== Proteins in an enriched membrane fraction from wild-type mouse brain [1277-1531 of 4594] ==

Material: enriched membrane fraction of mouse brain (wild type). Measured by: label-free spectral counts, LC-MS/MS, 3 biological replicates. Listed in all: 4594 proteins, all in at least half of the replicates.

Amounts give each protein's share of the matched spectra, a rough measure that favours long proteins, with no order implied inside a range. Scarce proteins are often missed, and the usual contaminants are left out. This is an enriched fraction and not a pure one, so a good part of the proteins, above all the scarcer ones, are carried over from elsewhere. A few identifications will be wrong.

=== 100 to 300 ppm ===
symbol	name	annotated in
Aatk	Serine/threonine-protein kinase LMTK1	membrane and cytoplasm
Abca1	Phospholipid-transporting ATPase ABCA1	cell membrane and endosome
Abca5	Cholesterol transporter ABCA5	Golgi and lysosome
Abca7	ATP-binding cassette sub-family A member 7	cell membrane and Golgi
Abcd2	ATP-binding cassette sub-family D member 2	peroxisome
Abi2	Abl interactor 2	cell projection and lamellipodium
Acadsb	Short/branched chain specific acyl-CoA dehydrogenase, mitochondrial	mitochondrion
Acat2	Acetyl-CoA acetyltransferase, cytosolic	cytoplasm and cytosol
Ace	Angiotensin-converting enzyme	cell membrane and cytoplasm
Acsf2	Medium-chain acyl-CoA ligase ACSF2, mitochondrial	mitochondrion
Adh5	Alcohol dehydrogenase class-3	cytoplasm
Adsl	Adenylosuccinate lyase	
Agap3	Arf-GAP with GTPase, ANK repeat and PH domain-containing protein 3	cytoplasm
Agfg1	Arf-GAP domain and FG repeat-containing protein 1	nucleus and cytoplasmic vesicle
Agpat5	1-acyl-sn-glycerol-3-phosphate acyltransferase epsilon	endoplasmic reticulum and nucleus
Agps	Alkyldihydroxyacetonephosphate synthase, peroxisomal	peroxisome
Ahcy	Adenosylhomocysteinase	cytoplasm and melanosome
Ahi1	Jouberin	cytoplasm and cytoskeleton
Ahsa1	Activator of 90 kDa heat shock protein ATPase homolog 1	cytoplasm and cytosol
Ak1	Adenylate kinase isoenzyme 1	cytoplasm
Ak3	GTP:AMP phosphotransferase AK3, mitochondrial	mitochondrion
Akr1a1	Aldo-keto reductase family 1 member A1	cytoplasm and cytosol
Aldh1b1	Aldehyde dehydrogenase X, mitochondrial	mitochondrion
Ankh	Mineralization regulator ANKH	cell membrane
Anln	Anillin	nucleus and cytoplasm
Apoo	MICOS complex subunit Mic26	mitochondrion and endoplasmic reticulum
Apool	MICOS complex subunit Mic27	mitochondrion
Arhgap23	Rho GTPase-activating protein 23	
Arhgap35	Rho GTPase-activating protein 35	cytoplasm and cytoskeleton
Arhgdia	Rho GDP-dissociation inhibitor 1	cytoplasm
Aspa	Aspartoacylase	cytoplasm and nucleus
Asph	Aspartyl/asparaginyl beta-hydroxylase	endoplasmic reticulum and sarcoplasmic reticulum membrane
Ass1	Argininosuccinate synthase	cytoplasm and cytosol
Atl3	Atlastin-3	endoplasmic reticulum
Atp5me	ATP synthase F(0) complex subunit e, mitochondrial	mitochondrion
Atp5mg	ATP synthase F(0) complex subunit g, mitochondrial	mitochondrion
Atp6v1g2	V-type proton ATPase subunit G 2	melanosome and cytoplasmic vesicle
Bcap31	B-cell receptor-associated protein 31	endoplasmic reticulum
Bphl	Serine hydrolase BPHL	mitochondrion
Ca4	Carbonic anhydrase 4	cell membrane
Cacnb1	Voltage-dependent L-type calcium channel subunit beta-1	cell membrane and sarcolemma
Cacnb3	Voltage-dependent L-type calcium channel subunit beta-3	cytoplasm
Cacybp	Calcyclin-binding protein	nucleus and cytoplasm
Cad	Multifunctional protein CAD	cytoplasm and nucleus
Camk1d	Calcium/calmodulin-dependent protein kinase type 1D	cytoplasm and nucleus
Ccdc127	Coiled-coil domain-containing protein 127	
Cdh10	Cadherin-10	cell membrane
Cdk18	Cyclin-dependent kinase 18	
Cdk5	Cyclin-dependent kinase 5	nucleus and cytoplasm
Cdkl5	Cyclin-dependent kinase-like 5	nucleus and cytoplasm
Clybl	Citramalyl-CoA lyase, mitochondrial	mitochondrion
Cmpk1	UMP-CMP kinase	nucleus and cytoplasm
Cnnm1	Metal transporter CNNM1	cell membrane
Cntfr	Ciliary neurotrophic factor receptor subunit alpha	cell membrane
Cntnap5a	Contactin-associated protein like 5-1	membrane
COPA	Coatomer subunit alpha	cytoplasm and Golgi
Cops5	COP9 signalosome complex subunit 5	cytoplasm and cytosol
Cox5a	Cytochrome c oxidase subunit 5A, mitochondrial	mitochondrion
Cpm	Carboxypeptidase M	cell membrane
Cpne5	Copine-5	perikaryon and cell projection
Cpt2	Carnitine O-palmitoyltransferase 2, mitochondrial	mitochondrion
Cryab	Alpha-crystallin B chain	cytoplasm and cytosol
Cryzl2	Quinone oxidoreductase-like protein 2	
CSNK1A1	Casein kinase I isoform alpha	cytoplasm and cytoskeleton
Csnk1d	Casein kinase I isoform delta	cytoplasm and nucleus
Csnk2a2	Casein kinase II subunit alpha'	nucleus and cytoplasm
Ctsb	Cathepsin B	lysosome and melanosome
Cul2	Cullin-2	nucleus
Cyld	Ubiquitin carboxyl-terminal hydrolase CYLD	cytoplasm and perinuclear region
Cyp51a1	Lanosterol 14-alpha demethylase	endoplasmic reticulum and microsome membrane
Dbnl	Drebrin-like protein	cytoplasm and cytoskeleton
Dhx30	ATP-dependent RNA helicase DHX30	cytoplasm and mitochondrion
Dmtn	Dematin	cytoplasm and cytosol
Dnajb6	DnaJ homolog subfamily B member 6	cytoplasm and perinuclear region
Dnajc16	DnaJ homolog subfamily C member 16	endoplasmic reticulum
Ecpas	Proteasome adapter and scaffold protein ECM29	endoplasmic reticulum and endosome
Eif2s3x	Eukaryotic translation initiation factor 2 subunit 3, X-linked	cytoplasm and cytosol
Eif3a	Eukaryotic translation initiation factor 3 subunit A	cytoplasm and cytoskeleton
Eif4a2	Eukaryotic initiation factor 4A-II	
EIF5A	Eukaryotic translation initiation factor 5A-1	cytoplasm and nucleus
Emc2	ER membrane protein complex subunit 2	endoplasmic reticulum
Emc8	ER membrane protein complex subunit 8	endoplasmic reticulum
Entpd2	Ectonucleoside triphosphate diphosphohydrolase 2	cell membrane
Ephb3	Ephrin type-B receptor 3	cell membrane and cell projection
Epn1	Epsin-1	cytoplasm and cell membrane
Epn2	Epsin-2	cytoplasm
Ero1a	ERO1-like protein alpha	endoplasmic reticulum and Golgi
Erp44	Endoplasmic reticulum resident protein 44	endoplasmic reticulum
Fam234b	Protein FAM234B	membrane and Golgi
Farsa	Phenylalanine--tRNA ligase alpha subunit	cytoplasm
Fis1	Mitochondrial fission 1 protein	mitochondrion and peroxisome
Fyn	Tyrosine-protein kinase Fyn	cytoplasm and nucleus
G6pdx	Glucose-6-phosphate 1-dehydrogenase X	cytoplasm and cytosol
Gabrg2	Gamma-aminobutyric acid receptor subunit gamma-2	postsynaptic cell membrane and cell membrane
Gars1	Glycine--tRNA ligase	cytoplasm and mitochondrion
Gcn1	Stalled ribosome sensor GCN1	cytoplasm
Gltp	Glycolipid transfer protein	cytoplasm
GNG3	Guanine nucleotide-binding protein G(I)/G(S)/G(O) subunit gamma-3	cell membrane
Gpc4	Glypican-4	cell membrane and secreted
Gpd1l	Glycerol-3-phosphate dehydrogenase 1-like protein	cytoplasm
Gpr37	Prosaposin receptor GPR37	cell projection and dendrite
Gps1	COP9 signalosome complex subunit 1	cytoplasm and nucleus
Gpx4	Phospholipid hydroperoxide glutathione peroxidase GPX4	mitochondrion and cytoplasm
Gramd1b	Protein Aster-B	endoplasmic reticulum and cell membrane
Grik3	Glutamate receptor ionotropic, kainate 3	cell membrane and postsynaptic cell membrane
Grm4	Metabotropic glutamate receptor 4	cell membrane
Hars1	Histidine--tRNA ligase, cytoplasmic	cytoplasm
Hecw2	E3 ubiquitin-protein ligase HECW2	cytoplasm and cytoskeleton
Hhatl	Protein-cysteine N-palmitoyltransferase HHAT-like protein	endoplasmic reticulum
HNRNPD	Heterogeneous nuclear ribonucleoprotein D0	nucleus and cytoplasm
Hpcal1	Hippocalcin-like protein 1	membrane
Hsdl2	Hydroxysteroid dehydrogenase-like protein 2	peroxisome and mitochondrion
Igsf3	Immunoglobulin superfamily member 3	membrane
Ildr2	Immunoglobulin-like domain-containing receptor 2	endoplasmic reticulum and cell junction
Ilvbl	2-hydroxyacyl-CoA lyase 2	endoplasmic reticulum
Impa1	Inositol monophosphatase 1	cytoplasm
Insr	Insulin receptor	cell membrane and recycling endosome membrane
Ist1	IST1 homolog	cytoplasmic vesicle and cytoplasm
Ivd	Isovaleryl-CoA dehydrogenase, mitochondrial	mitochondrion
Jam3	Junctional adhesion molecule C	cell membrane and cell junction
Kcna2	Potassium voltage-gated channel subfamily A member 2	cell membrane and membrane
Kcnb1	Potassium voltage-gated channel subfamily B member 1	cell membrane and perikaryon
Kcnip4	Kv channel-interacting protein 4	cell membrane and cytoplasm
Kiaa0513	Uncharacterized protein KIAA0513	
Klc2	Kinesin light chain 2	cytoplasm and cytoskeleton
Limch1	LIM and calponin homology domains-containing protein 1	cytoplasm and cytoskeleton
Lrrc57	Leucine-rich repeat-containing protein 57	membrane
Lrrc59	Leucine-rich repeat-containing protein 59	microsome membrane and endoplasmic reticulum
Lrrc8c	Volume-regulated anion channel subunit LRRC8C	cell membrane and endoplasmic reticulum
Magi1	Membrane-associated guanylate kinase, WW and PDZ domain-containing protein 1	cytoplasm and cell membrane
Map1s	Microtubule-associated protein 1S	nucleus and cytoplasm
Mapk3	Mitogen-activated protein kinase 3	cytoplasm and nucleus
Mapre1	Microtubule-associated protein RP/EB family member 1	cytoplasm and cytoskeleton
Mapre2	Microtubule-associated protein RP/EB family member 2	cytoplasm and cytoskeleton
Marchf5	E3 ubiquitin-protein ligase MARCHF5	mitochondrion and endoplasmic reticulum
Mecr	Enoyl-[acyl-carrier-protein] reductase, mitochondrial	mitochondrion
Micos13	MICOS complex subunit MIC13	mitochondrion
Mlc1	Membrane protein MLC1	membrane and cell membrane
Mpc2	Mitochondrial pyruvate carrier 2	mitochondrion
Mpdz	Multiple PDZ domain protein	cell membrane and apical cell membrane
Mpp1	55 kDa erythrocyte membrane protein	cell membrane and cell projection
Mprip	Myosin phosphatase Rho-interacting protein	cytoplasm and cytoskeleton
Mpst	3-mercaptopyruvate sulfurtransferase	cytoplasm and mitochondrion
Mrs2	Magnesium transporter MRS2 homolog, mitochondrial	mitochondrion
Myadm	Myeloid-associated differentiation marker	membrane
Mycbp2	E3 ubiquitin-protein ligase MYCBP2	nucleus and cell projection
MYL12B	Myosin regulatory light chain 12B	
Nars1	Asparagine--tRNA ligase, cytoplasmic	cytoplasm
Nav1	Neuron navigator 1	cytoplasm and cytoskeleton
Naxd	ATP-dependent (S)-NAD(P)H-hydrate dehydratase	mitochondrion
Ndufb11	NADH dehydrogenase [ubiquinone] 1 beta subcomplex subunit 11, mitochondrial	mitochondrion
Ndufb5	NADH dehydrogenase [ubiquinone] 1 beta subcomplex subunit 5, mitochondrial	mitochondrion
Ndufc2	NADH dehydrogenase [ubiquinone] 1 subunit C2	mitochondrion
Ndufs5	NADH dehydrogenase [ubiquinone] iron-sulfur protein 5	mitochondrion
Ndufs6	NADH dehydrogenase [ubiquinone] iron-sulfur protein 6, mitochondrial	mitochondrion
Nebl	LIM zinc-binding domain-containing Nebulette	cytoplasm
Nedd4	E3 ubiquitin-protein ligase NEDD4	cytoplasm and nucleus
Ntrk3	NT-3 growth factor receptor	membrane
Oat	Ornithine aminotransferase, mitochondrial	mitochondrion
Ociad1	OCIA domain-containing protein 1	endosome
Ociad2	OCIA domain-containing protein 2	endosome and mitochondrion
Otub1	Ubiquitin thioesterase OTUB1	cytoplasm
Pacsin3	Protein kinase C and casein kinase II substrate protein 3	cytoplasm and cell membrane
Padi2	Protein-arginine deiminase type-2	cytoplasm
PCBP2	Poly(rC)-binding protein 2	nucleus and cytoplasm
Pde1b	Dual specificity calcium/calmodulin-dependent 3',5'-cyclic nucleotide phosphodiesterase 1B	cytoplasm and cytosol
Pdzd8	PDZ domain-containing protein 8	endoplasmic reticulum
Pex11b	Peroxisomal membrane protein 11B	peroxisome
Pgs1	CDP-diacylglycerol--glycerol-3-phosphate 3-phosphatidyltransferase, mitochondrial	mitochondrion
Pik3r4	Phosphoinositide 3-kinase regulatory subunit 4	late endosome and cytoplasmic vesicle
Pitpna	Phosphatidylinositol transfer protein alpha isoform	cytoplasm and nucleus
Plch2	1-phosphatidylinositol 4,5-bisphosphate phosphodiesterase eta-2	cytoplasm and cell membrane
Pld3	5'-3' exonuclease PLD3	endoplasmic reticulum and lysosome
Pon2	Serum paraoxonase/arylesterase 2	membrane
Ppa2	Inorganic pyrophosphatase 2, mitochondrial	mitochondrion
Ppp1r12a	Protein phosphatase 1 regulatory subunit 12A	cytoplasm and cytoskeleton
PPP2R2A	Serine/threonine-protein phosphatase 2A 55 kDa regulatory subunit B alpha isoform	
PPP3R1	Calcineurin subunit B type 1	cytoplasm and cytosol
Prepl	Prolyl endopeptidase-like	cytoplasm and cytosol
Psmb1	Proteasome subunit beta type-1	cytoplasm and nucleus
PSMC2	26S proteasome regulatory subunit 7	cytoplasm
Psmc3	26S proteasome regulatory subunit 6A	cytoplasm and nucleus
Psmd12	26S proteasome non-ATPase regulatory subunit 12	
Psmd13	26S proteasome non-ATPase regulatory subunit 13	
Psmd6	26S proteasome non-ATPase regulatory subunit 6	
Ptgr3	Prostaglandin reductase-3	peroxisome
Ptk2b	Protein-tyrosine kinase 2-beta	cytoplasm and perinuclear region
Ptpn11	Tyrosine-protein phosphatase non-receptor type 11	cytoplasm
Ptpn9	Tyrosine-protein phosphatase non-receptor type 9	cytoplasm
Ptprn	Receptor-type tyrosine-protein phosphatase-like N	membrane and cytoplasmic vesicle
Rab11fip2	Rab11 family-interacting protein 2	cell membrane and recycling endosome membrane
Rab27b	Ras-related protein Rab-27B	membrane and late endosome
Rab39b	Ras-related protein Rab-39B	cell membrane and cytoplasmic vesicle membrane
Rab3gap1	Rab3 GTPase-activating protein catalytic subunit	cytoplasm and endoplasmic reticulum
Ralgapa1	Ral GTPase-activating protein subunit alpha-1	cytoplasm and nucleus
RAP1B	Ras-related protein Rap-1b	cell membrane and cytoplasm
Rap1gap	Rap1 GTPase-activating protein 1	Golgi
Rftn2	Raftlin-2	cell membrane
Rgs14	Regulator of G-protein signaling 14	nucleus and pml body
Rgs6	Regulator of G-protein signaling 6	cytoplasm and cytosol
Rhot2	Mitochondrial Rho GTPase 2	mitochondrion
Rims2	Regulating synaptic membrane exocytosis protein 2	synapse and synaptosome
Rogdi	Protein rogdi homolog	nucleus and presynapse
Rpl18	Large ribosomal subunit protein eL18	cytoplasm and cytosol
Rpl28	Large ribosomal subunit protein eL28	cytoplasm
RPL8	Large ribosomal subunit protein uL2	cytoplasm
RPS8	Small ribosomal subunit protein eS8	cytoplasm and membrane
Scamp3	Secretory carrier-associated membrane protein 3	membrane
SCAMP5	Secretory carrier-associated membrane protein 5	cell membrane and Golgi
Scn2b	Sodium channel regulatory subunit beta-2	cell membrane and cell projection
Scn8a	Sodium channel protein type 8 subunit alpha	cell membrane and cell projection
Scp2	Sterol carrier protein 2	cytoplasm and peroxisome
Scrn1	Secernin-1	cytoplasm
Sgpl1	Sphingosine-1-phosphate lyase 1	endoplasmic reticulum
Shmt2	Serine hydroxymethyltransferase, mitochondrial	mitochondrion and cytoplasm
Slc12a9	Solute carrier family 12 member 9	cell membrane and lysosome
Slc25a10	Mitochondrial dicarboxylate carrier	mitochondrion
Slc25a42	Mitochondrial coenzyme A transporter SLC25A42	mitochondrion
Slc4a7	Sodium bicarbonate cotransporter 3	basolateral cell membrane and apical cell membrane
Slc6a3	Sodium-dependent dopamine transporter	cell membrane and cell projection
Slc7a10	Asc-type amino acid transporter 1	cell membrane
Slc7a5	Large neutral amino acids transporter small subunit 1	apical cell membrane and cell membrane
Snca	Alpha-synuclein	cytoplasm and membrane
Spr	Sepiapterin reductase	cytoplasm
Stk39	STE20/SPS1-related proline-alanine-rich protein kinase	cytoplasm and nucleus
Stx8	Syntaxin-8	membrane
Stxbp6	Syntaxin-binding protein 6	cytoplasm and membrane
SYNCRIP	Heterogeneous nuclear ribonucleoprotein Q	cytoplasm and microsome
Syngr3	Synaptogyrin-3	cytoplasmic vesicle and secretory vesicle
Syt17	Synaptotagmin-17	membrane
Tamm41	Phosphatidate cytidylyltransferase, mitochondrial	mitochondrion
Tapt1	Transmembrane anterior posterior transformation protein 1	cytoplasm and cytoskeleton
Tars1	Threonine--tRNA ligase 1, cytoplasmic	cytoplasm
Them4	Acyl-coenzyme A thioesterase THEM4	cell membrane and cell projection
Them6	Protein THEM6	secreted
Thnsl1	Threonine synthase-like 1	
Thsd7a	Thrombospondin type-1 domain-containing protein 7A	cell membrane and cell projection
Tmed10	Transmembrane emp24 domain-containing protein 10	endoplasmic reticulum and Golgi
Tmem121b	Transmembrane protein 121B	
Tmem132a	Transmembrane protein 132A	Golgi and endoplasmic reticulum
Tmem65	Transmembrane protein 65	cell membrane and mitochondrion
Tmx4	Thioredoxin-related transmembrane protein 4	nucleus and endoplasmic reticulum
Tnc	Tenascin	secreted and extracellular space
Tnik	Traf2 and NCK-interacting protein kinase	nucleus and cytoplasm
Trim9	E3 ubiquitin-protein ligase TRIM9	cytoplasm and cell projection
Tsfm	Elongation factor Ts, mitochondrial	mitochondrion
Ttyh3	Protein tweety homolog 3	cell membrane
Tubb6	Tubulin beta-6 chain	cytoplasm and cytoskeleton
Ubqln2	Ubiquilin-2	cytoplasm and nucleus
Ufsp2	Ufm1-specific protease 2	endoplasmic reticulum and cytoplasm
Vcam1	Vascular cell adhesion protein 1	cell membrane and secreted
Vps50	Syndetin	recycling endosome and membrane
Vps52	Vacuolar protein sorting-associated protein 52 homolog	Golgi and endosome membrane
Wars1	Tryptophan--tRNA ligase, cytoplasmic	cytoplasm
Wasl	Actin nucleation-promoting factor WASL	cytoplasm and cytoskeleton